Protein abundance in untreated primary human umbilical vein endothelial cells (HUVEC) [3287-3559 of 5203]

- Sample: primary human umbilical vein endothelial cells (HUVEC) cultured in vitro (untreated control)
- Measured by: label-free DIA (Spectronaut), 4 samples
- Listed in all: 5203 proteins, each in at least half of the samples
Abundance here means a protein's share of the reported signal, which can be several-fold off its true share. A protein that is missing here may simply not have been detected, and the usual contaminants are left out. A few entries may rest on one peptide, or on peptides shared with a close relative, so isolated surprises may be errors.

| rank | symbol | description | share (ppm) |
| --- | --- | --- | --- |
| 3287 | RHOT1 | Mitochondrial Rho GTPase 1 | 16 |
| 3288 | SLC33A1 | Acetyl-coenzyme A transporter 1 | 16 |
| 3289 | IFT27 | Intraflagellar transport protein 27 homolog | 16 |
| 3290 | DHCR7 | 7-dehydrocholesterol reductase | 16 |
| 3291 | IRF6 | Interferon regulatory factor 6 | 16 |
| 3292 | POLR1B | DNA-directed RNA polymerase I subunit RPA2 | 16 |
| 3293 | COMMD3 | COMM domain-containing protein 3 | 16 |
| 3294 | LSM14A | Protein LSM14 homolog A | 16 |
| 3295 | TRIM16 | Tripartite motif-containing protein 16 | 16 |
| 3296 | RIF1 | Telomere-associated protein RIF1 | 16 |
| 3297 | EMC7 | Endoplasmic reticulum membrane protein complex subunit 7 | 16 |
| 3298 | SHOC2 | Leucine-rich repeat protein SHOC-2 | 16 |
| 3299 | CBS | Cystathionine beta-synthase | 16 |
| 3300 | FADS3 | Fatty acid desaturase 3 | 16 |
| 3301 | GTF2E2 | Transcription initiation factor IIE subunit beta | 16 |
| 3302 | NUBP1 | Cytosolic Fe-S cluster assembly factor NUBP1 | 16 |
| 3303 | UPF2 | Regulator of nonsense transcripts 2 | 16 |
| 3304 | GSDME | Gasdermin-E | 16 |
| 3305 | SH3D19 | SH3 domain-containing protein 19 | 16 |
| 3306 | RAB4A | Ras-related protein Rab-4A | 16 |
| 3307 | SNAP29 | Synaptosomal-associated protein 29 | 16 |
| 3308 | IER3IP1 | Immediate early response 3-interacting protein 1 | 16 |
| 3309 | ATP2C1 | Calcium-transporting ATPase type 2C member 1 | 16 |
| 3310 | FHL3 | Four and a half LIM domains protein 3 | 16 |
| 3311 | STRN4 | Striatin-4 | 16 |
| 3312 | MRPS10 | Small ribosomal subunit protein uS10m | 16 |
| 3313 | PLP2 | Proteolipid protein 2 | 16 |
| 3314 | UBA7 | Ubiquitin-like modifier-activating enzyme 7 | 16 |
| 3315 | AKAP8 | A-kinase anchor protein 8 | 16 |
| 3316 | PRKRA | Interferon-inducible double-stranded RNA-dependent protein kinase activator A | 16 |
| 3317 | ANO10 | Anoctamin-10 | 16 |
| 3318 | UBFD1 | Ubiquitin domain-containing protein UBFD1 | 16 |
| 3319 | STX5 | Syntaxin-5 | 16 |
| 3320 | SNRK | SNF-related serine/threonine-protein kinase | 16 |
| 3321 | HEATR3 | HEAT repeat-containing protein 3 | 16 |
| 3322 | MT2A | Metallothionein-2 | 16 |
| 3323 | NUDCD2 | NudC domain-containing protein 2 | 16 |
| 3324 | ETFDH | Electron transfer flavoprotein-ubiquinone oxidoreductase, mitochondrial | 16 |
| 3325 | PPAT | Amidophosphoribosyltransferase | 16 |
| 3326 | CD46 | Membrane cofactor protein | 16 |
| 3327 | PCM1 | Pericentriolar material 1 protein | 16 |
| 3328 | EDC3 | Enhancer of mRNA-decapping protein 3 | 16 |
| 3329 | RBM5 | RNA-binding protein 5 | 16 |
| 3330 | EXOSC6 | Exosome complex component MTR3 | 16 |
| 3331 | SLC7A1 | High affinity cationic amino acid transporter 1 | 16 |
| 3332 | MRPL55 | Large ribosomal subunit protein mL55 | 16 |
| 3333 | MEPCE | 7SK snRNA methylphosphate capping enzyme | 16 |
| 3334 | HRAS | GTPase HRas | 16 |
| 3335 | GSTM1 | Glutathione S-transferase Mu 1 | 16 |
| 3336 | GLMN | Glomulin | 16 |
| 3337 | WDR75 | WD repeat-containing protein 75 | 16 |
| 3338 | MCMBP | Mini-chromosome maintenance complex-binding protein | 16 |
| 3339 | DLG1 | Disks large homolog 1 | 16 |
| 3340 | GABPA | GA-binding protein alpha chain | 16 |
| 3341 | VRK2 | Serine/threonine-protein kinase VRK2 | 16 |
| 3342 | SCRN3 | Secernin-3 | 16 |
| 3343 | ZNF235 | Zinc finger protein 235 | 16 |
| 3344 | INTS11 | Integrator complex subunit 11 | 16 |
| 3345 | EXOC6 | Exocyst complex component 6 | 16 |
| 3346 | KGD4 | Alpha-ketoglutarate dehydrogenase component 4 | 16 |
| 3347 | GPATCH8 | G patch domain-containing protein 8 | 16 |
| 3348 | UBR1 | E3 ubiquitin-protein ligase UBR1 | 16 |
| 3349 | VPS33B | Vacuolar protein sorting-associated protein 33B | 16 |
| 3350 | OGFR | Opioid growth factor receptor | 16 |
| 3351 | PPP1R2 | Protein phosphatase inhibitor 2 | 16 |
| 3352 | SCARA3 | Scavenger receptor class A member 3 | 16 |
| 3353 | MTA1 | Metastasis-associated protein MTA1 | 16 |
| 3354 | CWC15 | Spliceosome-associated protein CWC15 homolog | 16 |
| 3355 | MCF2 | Proto-oncogene DBL | 15 |
| 3356 | RICTOR | Rapamycin-insensitive companion of mTOR | 15 |
| 3357 | RAB34 | Ras-related protein Rab-34 | 15 |
| 3358 | EXOSC5 | Exosome complex component RRP46 | 15 |
| 3359 | UTP18 | U3 small nucleolar RNA-associated protein 18 homolog | 15 |
| 3360 | SPAST | Spastin | 15 |
| 3361 | TXNL4A | Thioredoxin-like protein 4A | 15 |
| 3362 | QRICH1 | Transcriptional regulator QRICH1 | 15 |
| 3363 | TRNT1 | CCA tRNA nucleotidyltransferase 1, mitochondrial | 15 |
| 3364 | MBD3 | Methyl-CpG-binding domain protein 3 | 15 |
| 3365 | SLC44A1 | Choline transporter-like protein 1 | 15 |
| 3366 | SMTN | Smoothelin | 15 |
| 3367 | TGOLN2 | Trans-Golgi network integral membrane protein 2 | 15 |
| 3368 | DIMT1 | Dimethyladenosine transferase | 15 |
| 3369 | CALCRL | Calcitonin gene-related peptide type 1 receptor | 15 |
| 3370 | COMMD10 | COMM domain-containing protein 10 | 15 |
| 3371 | PTRHD1 | Putative peptidyl-tRNA hydrolase PTRHD1 | 15 |
| 3372 | CHAMP1 | Chromosome alignment-maintaining phosphoprotein 1 | 15 |
| 3373 | GIT2 | ARF GTPase-activating protein GIT2 | 15 |
| 3374 | CCZ1B/CCZ1 | Vacuolar fusion protein CCZ1 homolog B | 15 |
| 3375 | LAMTOR2 | Ragulator complex protein LAMTOR2 | 15 |
| 3376 | IRF2BPL | Probable E3 ubiquitin-protein ligase IRF2BPL | 15 |
| 3377 | EML4 | Echinoderm microtubule-associated protein-like 4 | 15 |
| 3378 | ERGIC2 | Endoplasmic reticulum-Golgi intermediate compartment protein 2 | 15 |
| 3379 | ILKAP | Integrin-linked kinase-associated serine/threonine phosphatase 2C | 15 |
| 3380 | ERCC6L | DNA excision repair protein ERCC-6-like | 15 |
| 3381 | SCAMP2 | Secretory carrier-associated membrane protein 2 | 15 |
| 3382 | CACNA2D1 | Voltage-dependent calcium channel subunit alpha-2/delta-1 | 15 |
| 3383 | SMAP | Small acidic protein | 15 |
| 3384 | NMD3 | 60S ribosomal export protein NMD3 | 15 |
| 3385 | GATAD2B | Transcriptional repressor p66-beta | 15 |
| 3386 | MLLT11 | Protein AF1q | 15 |
| 3387 | MRPS26 | Small ribosomal subunit protein mS26 | 15 |
| 3388 | ECSCR | Endothelial cell-specific chemotaxis regulator | 15 |
| 3389 | COG8 | Conserved oligomeric Golgi complex subunit 8 | 15 |
| 3390 | PPOX | Protoporphyrinogen oxidase | 15 |
| 3391 | SOAT1 | Sterol O-acyltransferase 1 | 15 |
| 3392 | SCOC | Short coiled-coil protein | 15 |
| 3393 | FECH | Ferrochelatase, mitochondrial | 15 |
| 3394 | MORC2 | ATPase MORC2 | 15 |
| 3395 | SIRT2 | NAD-dependent protein deacetylase sirtuin-2 | 15 |
| 3396 | CRNKL1 | Crooked neck-like protein 1 | 15 |
| 3397 | HSPA12B | Heat shock 70 kDa protein 12B | 15 |
| 3398 | BRD3 | Bromodomain-containing protein 3 | 15 |
| 3399 | UBE2G1 | Ubiquitin-conjugating enzyme E2 G1 | 15 |
| 3400 | DNAJB6 | DnaJ homolog subfamily B member 6 | 15 |
| 3401 | TYMP | Thymidine phosphorylase | 15 |
| 3402 | IMP3 | U3 small nucleolar ribonucleoprotein protein IMP3 | 15 |
| 3403 | FAM136A | Protein FAM136A | 15 |
| 3404 | MARCHF5 | E3 ubiquitin-protein ligase MARCHF5 | 15 |
| 3405 | SRP19 | Signal recognition particle 19 kDa protein | 15 |
| 3406 | SMARCD2 | SWI/SNF-related matrix-associated actin-dependent regulator of chromatin subfamily D member 2 | 15 |
| 3407 | INTS9 | Integrator complex subunit 9 | 15 |
| 3408 | MRPL52 | Large ribosomal subunit protein mL52 | 15 |
| 3409 | LARP7 | La-related protein 7 | 15 |
| 3410 | PPCS | Phosphopantothenate--cysteine ligase | 15 |
| 3411 | TGFB1 | Transforming growth factor beta-1 proprotein | 15 |
| 3412 | CISD1 | CDGSH iron-sulfur domain-containing protein 1 | 15 |
| 3413 | RAB23 | Ras-related protein Rab-23 | 15 |
| 3414 | BLMH | Bleomycin hydrolase | 15 |
| 3415 | TPMT | Thiopurine S-methyltransferase | 15 |
| 3416 | CMTM6 | CKLF-like MARVEL transmembrane domain-containing protein 6 | 15 |
| 3417 | PIGU | GPI-anchor transamidase component PIGU | 15 |
| 3418 | ZC3H13 | Zinc finger CCCH domain-containing protein 13 | 15 |
| 3419 | NOP9 | Nucleolar protein 9 | 15 |
| 3420 | SLC24A5 | Sodium/potassium/calcium exchanger 5 | 14 |
| 3421 | DYNLL2 | Dynein light chain 2, cytoplasmic | 14 |
| 3422 | PIK3R1 | Phosphatidylinositol 3-kinase regulatory subunit alpha | 14 |
| 3423 | MFF | Mitochondrial fission factor | 14 |
| 3424 | DDX20 | Probable ATP-dependent RNA helicase DDX20 | 14 |
| 3425 | MANSC4 | MANSC domain-containing protein 4 | 14 |
| 3426 | RAB3D | Ras-related protein Rab-3D | 14 |
| 3427 | NUDT1 | Oxidized purine nucleoside triphosphate hydrolase | 14 |
| 3428 | SMN1 | Survival motor neuron protein | 14 |
| 3429 | ACOT1 | Acyl-coenzyme A thioesterase 1 | 14 |
| 3430 | YIPF5 | Protein YIPF5 | 14 |
| 3431 | MCRIP1 | Mapk-regulated corepressor-interacting protein 1 | 14 |
| 3432 | HARS2 | Histidine--tRNA ligase, mitochondrial | 14 |
| 3433 | NDUFB3 | NADH dehydrogenase [ubiquinone] 1 beta subcomplex subunit 3 | 14 |
| 3434 | MICALL1 | MICAL-like protein 1 | 14 |
| 3435 | SUPV3L1 | ATP-dependent RNA helicase SUPV3L1, mitochondrial | 14 |
| 3436 | KCNS2 | Delayed-rectifier potassium channel regulatory subunit KCNS2 | 14 |
| 3437 | ITFG1 | T-cell immunomodulatory protein | 14 |
| 3438 | PIK3C3 | Phosphatidylinositol 3-kinase catalytic subunit type 3 | 14 |
| 3439 | SETD7 | Histone-lysine N-methyltransferase SETD7 | 14 |
| 3440 | FUCA1 | Tissue alpha-L-fucosidase | 14 |
| 3441 | RBMS1 | RNA-binding motif, single-stranded-interacting protein 1 | 14 |
| 3442 | SLC12A9 | Solute carrier family 12 member 9 | 14 |
| 3443 | TMX4 | Thioredoxin-related transmembrane protein 4 | 14 |
| 3444 | COL22A1 | Collagen alpha-1(XXII) chain | 14 |
| 3445 | CDC42EP1 | Cdc42 effector protein 1 | 14 |
| 3446 | HYAL2 | Hyaluronidase-2 | 14 |
| 3447 | PRORP | Mitochondrial ribonuclease P catalytic subunit | 14 |
| 3448 | CC2D1A | Coiled-coil and C2 domain-containing protein 1A | 14 |
| 3449 | URM1 | Ubiquitin-related modifier 1 | 14 |
| 3450 | MTMR1 | Phosphatidylinositol-3-phosphate phosphatase MTMR1 | 14 |
| 3451 | EXOSC7 | Exosome complex component RRP42 | 14 |
| 3452 | HACL1 | 2-hydroxyacyl-CoA lyase 1 | 14 |
| 3453 | RPL26L1 | Ribosomal protein uL24-like | 14 |
| 3454 | TRIM21 | E3 ubiquitin-protein ligase TRIM21 | 14 |
| 3455 | HSPBP1 | Hsp70-binding protein 1 | 14 |
| 3456 | FAF1 | FAS-associated factor 1 | 14 |
| 3457 | SLC12A4 | Solute carrier family 12 member 4 | 14 |
| 3458 | CLNS1A | Methylosome subunit pICln | 14 |
| 3459 | ARL2BP | ADP-ribosylation factor-like protein 2-binding protein | 14 |
| 3460 | CHMP6 | Charged multivesicular body protein 6 | 14 |
| 3461 | GNPDA2 | Glucosamine-6-phosphate deaminase 2 | 14 |
| 3462 | VPS13A | Intermembrane lipid transfer protein VPS13A | 14 |
| 3463 | COL4A1 | Collagen alpha-1(IV) chain | 14 |
| 3464 | SDHC | Succinate dehydrogenase cytochrome b560 subunit, mitochondrial | 14 |
| 3465 | CYB5R2 | NADH-cytochrome b5 reductase 2 | 14 |
| 3466 | PCDH10 | Protocadherin-10 | 14 |
| 3467 | VAMP3 | Vesicle-associated membrane protein 3 | 14 |
| 3468 | UBL4A | Ubiquitin-like protein 4A | 14 |
| 3469 | EXOSC1 | Exosome complex component CSL4 | 14 |
| 3470 | ANKRD62 | Ankyrin repeat domain-containing protein 62 | 14 |
| 3471 | ITSN2 | Intersectin-2 | 14 |
| 3472 | RBM34 | RNA-binding protein 34 | 14 |
| 3473 | SLC7A5 | Large neutral amino acids transporter small subunit 1 | 14 |
| 3474 | GRB10 | Growth factor receptor-bound protein 10 | 14 |
| 3475 | CTDP1 | RNA polymerase II subunit A C-terminal domain phosphatase | 14 |
| 3476 | FIBP | Acidic fibroblast growth factor intracellular-binding protein | 14 |
| 3477 | CLCC1 | Chloride channel CLIC-like protein 1 | 14 |
| 3478 | BACC1 | BPTF-associated chromatin complex component 1 | 14 |
| 3479 | SMNDC1 | Survival of motor neuron-related-splicing factor 30 | 14 |
| 3480 | ECD | Protein ecdysoneless homolog | 14 |
| 3481 | SUMF1 | Formylglycine-generating enzyme | 14 |
| 3482 | RCL1 | RNA 3'-terminal phosphate cyclase-like protein | 14 |
| 3483 | SMAP1 | Stromal membrane-associated protein 1 | 14 |
| 3484 | DHX37 | Probable ATP-dependent RNA helicase DHX37 | 14 |
| 3485 | TPRKB | EKC/KEOPS complex subunit TPRKB | 14 |
| 3486 | TUBB8 | Tubulin beta-8 chain | 14 |
| 3487 | BCKDHA | 2-oxoisovalerate dehydrogenase subunit alpha, mitochondrial | 14 |
| 3488 | SLC38A2 | Sodium-coupled neutral amino acid symporter 2 | 14 |
| 3489 | DCAF13 | DDB1- and CUL4-associated factor 13 | 14 |
| 3490 | CSNK1D | Casein kinase I isoform delta | 14 |
| 3491 | ATP12A | Potassium-transporting ATPase alpha chain 2 | 14 |
| 3492 | KDM3B | Lysine-specific demethylase 3B | 13 |
| 3493 | KYAT3 | Kynurenine--oxoglutarate transaminase 3 | 13 |
| 3494 | GLRX | Glutaredoxin-1 | 13 |
| 3495 | ZZEF1 | Zinc finger ZZ-type and EF-hand domain-containing protein 1 | 13 |
| 3496 | GTF2E1 | General transcription factor IIE subunit 1 | 13 |
| 3497 | AGTRAP | Type-1 angiotensin II receptor-associated protein | 13 |
| 3498 | PPP4R2 | Serine/threonine-protein phosphatase 4 regulatory subunit 2 | 13 |
| 3499 | MICU2 | Calcium uptake protein 2, mitochondrial | 13 |
| 3500 | ZDHHC13 | Palmitoyltransferase ZDHHC13 | 13 |
| 3501 | TBC1D5 | TBC1 domain family member 5 | 13 |
| 3502 | HLA-C | HLA class I histocompatibility antigen, C alpha chain | 13 |
| 3503 | VPS37B | Vacuolar protein sorting-associated protein 37B | 13 |
| 3504 | MTPAP | Poly(A) RNA polymerase, mitochondrial | 13 |
| 3505 | MTM1 | Myotubularin | 13 |
| 3506 | SCAMP1 | Secretory carrier-associated membrane protein 1 | 13 |
| 3507 | HEATR5B | HEAT repeat-containing protein 5B | 13 |
| 3508 | MMP2 | 72 kDa type IV collagenase | 13 |
| 3509 | DDX52 | Probable ATP-dependent RNA helicase DDX52 | 13 |
| 3510 | COX11 | Cytochrome c oxidase assembly protein COX11, mitochondrial | 13 |
| 3511 | TMED1 | Transmembrane emp24 domain-containing protein 1 | 13 |
| 3512 | ATP6V0D2 | V-type proton ATPase subunit d 2 | 13 |
| 3513 | DLGAP4 | Disks large-associated protein 4 | 13 |
| 3514 | UBE2L6 | Ubiquitin/ISG15-conjugating enzyme E2 L6 | 13 |
| 3515 | DDX55 | ATP-dependent RNA helicase DDX55 | 13 |
| 3516 | SNAPC1 | snRNA-activating protein complex subunit 1 | 13 |
| 3517 | APOOL | MICOS complex subunit MIC27 | 13 |
| 3518 | NOTCH1 | Neurogenic locus notch homolog protein 1 | 13 |
| 3519 | H6PD | GDH/6PGL endoplasmic bifunctional protein | 13 |
| 3520 | NLE1 | Notchless protein homolog 1 | 13 |
| 3521 | CDC23 | Cell division cycle protein 23 homolog | 13 |
| 3522 | MPP1 | 55 kDa erythrocyte membrane protein | 13 |
| 3523 | CRYZL1 | Quinone oxidoreductase-like protein 1 | 13 |
| 3524 | RAB27A | Ras-related protein Rab-27A | 13 |
| 3525 | ACVRL1 | Activin receptor type-1-like | 13 |
| 3526 | KRTCAP2 | Dolichyl-diphosphooligosaccharide--protein glycosyltransferase subunit KCP2 | 13 |
| 3527 | GOLPH3 | Golgi phosphoprotein 3 | 13 |
| 3528 | COL3A1 | Collagen alpha-1(III) chain | 13 |
| 3529 | FADS1 | Acyl-CoA (8-3)-desaturase | 13 |
| 3530 | EDEM3 | ER degradation-enhancing alpha-mannosidase-like protein 3 | 13 |
| 3531 | DNAJC19 | Mitochondrial import inner membrane translocase subunit TIM14 | 13 |
| 3532 | MANSC1 | MANSC domain-containing protein 1 | 13 |
| 3533 | FUT11 | GDP-fucose protein O-fucosyltransferase 4 | 13 |
| 3534 | DENND10 | DENN domain-containing protein 10 | 13 |
| 3535 | CCNK | Cyclin-K | 13 |
| 3536 | PCYOX1L | Prenylcysteine oxidase 1-like | 13 |
| 3537 | ATG5 | Autophagy protein 5 | 13 |
| 3538 | TMEM263 | Transmembrane protein 263 | 13 |
| 3539 | GLA | Alpha-galactosidase A | 13 |
| 3540 | CDC34 | Ubiquitin-conjugating enzyme E2 R1 | 13 |
| 3541 | AKAP8L | A-kinase anchor protein 8-like | 13 |
| 3542 | NUP37 | Nucleoporin Nup37 | 13 |
| 3543 | RAB33B | Ras-related protein Rab-33B | 13 |
| 3544 | UVRAG | UV radiation resistance-associated gene protein | 13 |
| 3545 | SGF29 | SAGA-associated factor 29 | 13 |
| 3546 | GADD45GIP1 | Large ribosomal subunit protein mL64 | 13 |
| 3547 | SDSL | Serine dehydratase-like | 13 |
| 3548 | CTR9 | RNA polymerase-associated protein CTR9 homolog | 13 |
| 3549 | LRRC57 | Leucine-rich repeat-containing protein 57 | 13 |
| 3550 | FAM43A | Protein FAM43A | 13 |
| 3551 | RPTOR | Regulatory-associated protein of mTOR | 13 |
| 3552 | CD151 | CD151 antigen | 13 |
| 3553 | CETN2 | Centrin-2 | 13 |
| 3554 | CMC1 | COX assembly mitochondrial protein homolog | 13 |
| 3555 | CD2BP2 | CD2 antigen cytoplasmic tail-binding protein 2 | 13 |
| 3556 | REEP3 | Receptor expression-enhancing protein 3 | 13 |
| 3557 | TFCP2 | Alpha-globin transcription factor CP2 | 13 |
| 3558 | CERT1 | Ceramide transfer protein | 13 |
| 3559 | BABAM1 | BRISC and BRCA1-A complex member 1 | 13 |